# TGGT1_252630 (Uncharacterized protein) in Toxoplasma gondii [S7UN87]

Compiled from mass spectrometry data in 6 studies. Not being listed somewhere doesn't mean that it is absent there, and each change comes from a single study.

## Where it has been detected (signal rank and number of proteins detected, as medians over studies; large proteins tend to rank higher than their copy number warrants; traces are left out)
- cultured cells: rank 800 of 2600 (1 study)
- tachyzoites: rank 1400 of 4400 (3 studies, 980 to 1700)

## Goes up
- Toxoplasma gondii infection vs uninfected, in cultured human cells: quantified only in infected (n=6)

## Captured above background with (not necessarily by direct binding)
- SDHB-HA pull-down vs QCR2-HA pull-down, in anti-HA immunoprecipitations from Toxoplasma gondii tachyzoites: 20× (n=4)